== Uncharacterized protein (PF3D7_0730800.1), Plasmodium falciparum ==

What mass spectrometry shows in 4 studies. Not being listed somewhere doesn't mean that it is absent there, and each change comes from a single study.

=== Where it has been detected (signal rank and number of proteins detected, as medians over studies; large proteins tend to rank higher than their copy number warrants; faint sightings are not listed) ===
  asexual blood stage (Plasmodium falciparum with Homo sapiens); #1500 of 5900 (1 study)
  stage V gametocytes; #1500 of 2300 (1 study)
  cultured cells; #2300 of 3900 (2 studies, 2300 to 2400)
  gametocytes; #2700 of 4300 (1 study)

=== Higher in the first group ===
  Plasmodium falciparum IGP2 gametocytes in cultured human red blood cells; DPL deletion vs wild type, day 9: 2-fold (n=4)
  Plasmodium falciparum IGP2 gametocytes in cultured human red blood cells; DPL deletion vs wild type, day 12: 1.6-fold (n=4)